Mus musculus Polr1f – DNA-directed RNA polymerase I subunit RPA43

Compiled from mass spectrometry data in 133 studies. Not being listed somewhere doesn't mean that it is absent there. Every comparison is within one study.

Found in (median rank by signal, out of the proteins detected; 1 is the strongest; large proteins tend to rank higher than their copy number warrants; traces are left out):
• pancreatic cancer organoids: no. 1700 of 5100 (1 study)
• morula: no. 2000 of 4300 (2 studies, 1900 to 2100)
• blastocyst: no. 2100 of 4400 (3 studies, 1100 to 3000)
• J774A.1 cells: no. 2500 of 5900 (1 study)
• naive CD4+ T cells: no. 2200 of 4500 (1 study)
• MIN6 cells: no. 3000 of 8300 (1 study)
• NIH-3T3 cells: no. 2800 of 6200 (2 studies, 1400 to 4100)
• immortalized macrophages: no. 2500 of 4900 (1 study)
• activated CD4+ T cells: no. 2400 of 4600 (2 studies, 2100 to 2700)
• T-cell blasts: no. 2400 of 4100 (1 study)
• Neuro-2a cells: no. 3200 of 7200 (2 studies, 2200 to 4300)
• pluripotent stem cells: no. 3200 of 7000 (1 study)
• C2C12 cells: no. 3200 of 7200 (1 study)
• muscle stem cells: no. 3200 of 6900 (1 study)
• CD8+ T cells: no. 3200 of 6700 (9 studies, middle half 2300 to 3500)
• natural killer cells: no. 2600 of 4600 (2 studies)
• embryonic stem cells: no. 3000 of 5600 (15 studies, middle half 2300 to 3200)
• somites: no. 3400 of 7500 (1 study)
• embryo: no. 3000 of 5700 (1 study)
• immortalized bone marrow-derived macrophages: no. 3000 of 5700 (2 studies, 2700 to 3300)
• primary myoblasts: no. 3100 of 6000 (1 study)
• retinal progenitor cells: no. 2800 of 4700 (1 study)
• small cell lung cancer cells: no. 3100 of 5700 (1 study)
• IMG microglial cells: no. 3600 of 7700 (2 studies, 3500 to 3700)
• marginal zone B cells: no. 2900 of 4900 (1 study)
• CGR8 cells: no. 3200 of 6000 (1 study)
• splenic marginal zone B cells: no. 2900 of 4900 (1 study)
• cytotoxic T cells: no. 3400 of 6600 (5 studies, 3100 to 4200)
• microglia: no. 3500 of 6700 (4 studies, 1700 to 3700)
• AML12 cells: no. 3300 of 5800 (2 studies, 2400 to 4200)
• naive CD8+ T cells: no. 3000 of 4700 (2 studies, 2600 to 3300)
• LM3 cells: no. 3300 of 5800 (1 study)
• activated B cells: no. 3800 of 7800 (2 studies, 2900 to 4800)
• ML-1 cells: no. 3700 of 7000 (1 study)
• cancer-associated fibroblasts: no. 3300 of 5500 (1 study)
• ovary: no. 3900 of 7900 (1 study)
• B16 cells: no. 3400 of 5600 (1 study)
• head: no. 3400 of 5800 (1 study)
• hematopoietic progenitor cells: no. 3700 of 6600 (1 study)
• RAW264.7 cells: no. 3500 of 5700 (2 studies, 3400 to 3600)
• B cells: no. 3800 of 6800 (2 studies, 3300 to 4300)
• thymus: no. 4100 of 7900 (2 studies)
• spleen B cells: no. 3600 of 5900 (2 studies, 3400 to 3900)
• anterior presomitic mesoderm: no. 4100 of 7500 (1 study)
• kidney: no. 3900 of 6800 (1 study)
• γδT17 cells: no. 3700 of 6100 (1 study)
• BMA3.1A7 cells: no. 3500 of 5500 (1 study)
• BV-2 cells: no. 3700 of 6200 (3 studies, 2800 to 3800)
• pancreatic cancer cells: no. 4000 of 7100 (1 study)
• blood progenitor cells: no. 4400 of 8300 (1 study)
• retina: no. 3800 of 6100 (1 study)
• Th2 cells: no. 4200 of 7200 (1 study)
• embryonic fibroblasts: no. 4000 of 6600 (10 studies, middle half 3000 to 4900)
• posterior presomitic mesoderm: no. 4200 of 7400 (1 study)
• spinal cord macrophages: no. 4500 of 8400 (1 study)
• spermatogonia: no. 3800 of 5900 (2 studies, 3200 to 4500)
• splenic red pulp macrophages: no. 4000 of 6400 (1 study)
• LLC cells: no. 3700 of 5500 (1 study)
• T cells: no. 4100 of 6800 (2 studies, 4000 to 4300)
• lung: no. 4000 of 6300 (1 study)
• CD4+ T cells: no. 4300 of 7100 (5 studies, 2800 to 4600)
• mIMCD3 cells: no. 3800 of 5400 (1 study)
• gastruloids: no. 3800 of 5500 (1 study)
• spermatocytes: no. 4400 of 7000 (1 study)
• primary neurons: no. 5100 of 9200 (1 study)
• MutuDC cells: no. 4500 of 6400 (1 study)
• round spermatids: no. 4900 of 7000 (1 study)
• spleen: no. 5300 of 8300 (3 studies, 5300 to 6300)
• testis: no. 5500 of 8600 (3 studies, 4600 to 6300)

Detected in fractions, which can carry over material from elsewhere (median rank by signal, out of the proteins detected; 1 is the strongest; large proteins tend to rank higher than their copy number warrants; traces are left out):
• C2C12 cells, nucleus: no. 730 of 5800 (1 study)
• embryonic stem cells, chromatin: no. 1100 of 6100 (2 studies, 1000 to 1200)
• pluripotent stem cells, chromatin: no. 1100 of 5600 (1 study)
• embryonic stem cells, nucleus: no. 1600 of 6700 (1 study)

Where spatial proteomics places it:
• nucleus, non-chromatin: E14TG2a cells

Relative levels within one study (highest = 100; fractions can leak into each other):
• blastocyst 100, morula 44, 8-cell embryo 31, 4-cell embryo 21, down to MII oocytes 13
• microglia 100, BV-2 cells 86, cultured microglia 29
• fractions of neural stem cells: nucleus 100, cytosol 31, whole 29

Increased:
• LPS + IL-4 stimulation vs naive, in primary B cells from mouse lymph nodes, activated in culture: 1.9× (n=3)
• activated vs naive, in primary B cells from mouse lymph nodes: 2.3× (n=3)
• LPS and IL-4 (24 h) vs naive, in CD19+ B cells sorted from lymph nodes of adult C57BL/6 mice: 2.1× (n=3)
• anti-IgM (40 h) vs naive, in B cells purified from lymph nodes of adult C57BL/6 mice: 1.6× (n=3)
• anti-IgM + anti-CD40 (40 h) vs naive, in B cells purified from lymph nodes of adult C57BL/6 mice: 2.1× (n=3)
• blastocyst vs full-grown oocyte, in blastocysts from C57BL/6J female x PWK/PhJ male mice, cultured in vitro from 8-cell embryos vs full-grown oocytes of C57BL/6J female mice: quantified only in Blastocyst (n=2)
• LPS plus dexamethasone vs LPS alone (24 h), in bone marrow-derived macrophages differentiated in vitro with M-CSF from C57BL/6J mice: 1.6× (n=4)
• CD3/CD28 activation for 24 h vs non-stimulated, empty vector, in primary CD4+ T cells from mice transduced with an empty vector: 1.8× (n=4)
• CD3/CD28 activation for 48 h vs non-stimulated, empty vector, in primary CD4+ T cells from mice transduced with an empty vector: 1.7× (n=4)
• CYLD-deficient vs wild-type, day 3 of reprogramming, in mouse embryonic fibroblasts and early iPSC colonies during reprogramming with Yamanaka factors: 2× (n=3)
• CYLD-deficient vs wild-type, day 4 of reprogramming, in mouse embryonic fibroblasts and early iPSC colonies during reprogramming with Yamanaka factors: 2.1× (n=3)
• day 3 vs day 0 of reprogramming, CYLD-deficient, in mouse embryonic fibroblasts and early iPSC colonies during reprogramming with Yamanaka factors: 1.6× (n=3)
• wild-type Citrobacter rodentium infection vs uninfected, in intestinal epithelial cells isolated from the colon of mice: 1.3× (n=2)
• ischemia-reperfusion injury vs sham, both on control diet, in kidney of male mice: 1.7× (n=3)
• CCl4 vs olive oil control, in liver of male C57BL/6 mice: 1.3× (n=3)
• low arginine vs normal arginine medium, both with GCN2iB, in mouse MBEC4 brain microvascular endothelial cells: 1.6× (n=3)
• osmotic stress (sucrose 450 mosm/L, 24 h) vs control medium, both mock transfected, in mouse embryonic fibroblast (MEF) cells: 1.8× (n=5)
• Mettl9 knockout vs wild type, in neural stem cells differentiated in culture from mouse E14 embryonic stem cells: quantified only in Mettl9 KO (n=3)

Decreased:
• 2i + LIF medium vs serum + LIF medium, in chromatin purified by SPACE from 46C mouse embryonic stem cells: 1.6× (n=2)
• 96 h vs 0 h, in mouse embryonic stem cell-derived gastruloids: 1.5× (n=3)
• 120 h vs 0 h, in mouse embryonic stem cell-derived gastruloids: 1.5× (n=3)
• LPS (6 h) vs untreated, in immortalized mouse macrophages (wild type): 2.2× (n=3)
• LPS (24 h) vs untreated, in immortalized mouse macrophages (wild type): 1.9× (n=3)
• LPS (6 h) vs untreated, in MARCKS knockout cells, in immortalized mouse macrophages with CRISPR MARCKS knockout: 1.8× (n=3)
• LPS (24 h) vs untreated, in MARCKS knockout cells, in immortalized mouse macrophages with CRISPR MARCKS knockout: 1.7× (n=3)
• differentiated enterocyte-like state (Wnt inhibition with IWP-2) vs crypt-like state (Wnt stimulation with CHIR99021), in mini-gut organoids grown from mouse Lgr5+ intestinal stem cells in Matrigel: 1.6× (n=3)
• differentiated (Wnt inhibition, IWP-2) vs crypt-like (Wnt stimulation, CHIR99021), in mini-gut organoids grown in Matrigel from mouse Lgr5+ intestinal stem cells: 1.6× (n=3)
• 4 weeks vs 1 week of age, in kidney of C57BL/6J mice: 1.7× (n=10)
• Neisseria OMVs (50 µg/mL, 24 h) vs PBS, in mouse macrophages in culture: 2.1× (n=3)
• postnatal day 15 vs day 10, in oocytes isolated from mouse ovaries: quantified only in P10 (n=6)

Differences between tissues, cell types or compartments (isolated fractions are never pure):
• nucleus vs whole cell input, in mouse neural stem cells: 3.3× higher (n=4)
• nucleus vs cytosol, in mouse neural stem cells: 3.2× higher (n=4)

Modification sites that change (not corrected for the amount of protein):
• S299 phosphorylation (Q78WZ7): dexamethasone vs untreated, both insulin-stimulated, in mouse 3T3-L1 adipocytes differentiated in culture: 1.8× higher (n=4)
• S306 phosphorylation (Q78WZ7): dexamethasone vs untreated, both unstimulated, in mouse 3T3-L1 adipocytes differentiated in culture: 2.1× higher (n=4)
• S318 phosphorylation (Q78WZ7): EPO vs untreated, wild-type JAK2, in mouse Ba/F3 pro-B cells expressing JAK2: 4× higher (n=4)
• S318 phosphorylation (Q78WZ7): MEK inhibitor vs DMSO, in mouse Ba/F3 pro-B cells expressing JAK2 V617F: 1.9× lower (n=4)
• S318 phosphorylation (Q78WZ7): 1 h of epiblast-like cell induction vs untreated, in mouse embryonic stem cells (E14TG2a) differentiated towards epiblast-like cells: 7.8× higher (n=4)
• S318 phosphorylation (Q78WZ7): 4OHT induction of cRAF-ErT2 (2 h) vs non-induced, both with DMSO, in Erk1-knockout, Erk2-null mouse embryonic stem cells expressing analogue-sensitive Erk2 Q103A and inducible cRAF-ErT2: 4.2× higher (n=3)
• S318 phosphorylation (Q78WZ7): Fgfr2 lacking exon 18 overexpression vs GFP, in mouse NMuMG mammary epithelial cells stably expressing the indicated construct: 1.9× higher (n=4)
• S318 phosphorylation (Q78WZ7): Fgfr2 lacking exon 18 vs full-length Fgfr2, in mouse NMuMG mammary epithelial cells stably expressing the indicated construct: 2.1× higher (n=4)
• S325 phosphorylation (Q78WZ7): TNF vs untreated, both insulin-stimulated, in mouse 3T3-L1 adipocytes differentiated in culture: 3.3× higher (n=4)
• S325 phosphorylation (Q78WZ7): TNF vs untreated, both unstimulated, in mouse 3T3-L1 adipocytes differentiated in culture: 3.7× higher (n=4)
• S325 phosphorylation (Q78WZ7): EPO vs untreated, wild-type JAK2, in mouse Ba/F3 pro-B cells expressing JAK2: 1.8× higher (n=4)
• S325 phosphorylation (Q78WZ7): day 3 vs day 1 after plating, Erk1 R84H, in mouse NIH3T3 cell clones stably expressing human Erk1: 2.1× lower (n=3)
• T226 phosphorylation (Q78WZ7): day 3 vs day 1 after plating, Erk1 R84H, in mouse NIH3T3 cell clones stably expressing human Erk1: 2.3× lower (n=3)
• T226 phosphorylation (Q78WZ7): BVD-523 vs no inhibitor, Erk1 R84S, day 3, in mouse NIH3T3 cell clones stably expressing human Erk1: 1.9× lower (n=3)
• T226 phosphorylation (Q78WZ7): full-length Fgfr2 overexpression vs GFP, in mouse NMuMG mammary epithelial cells stably expressing the indicated construct: 1.6× lower (n=4)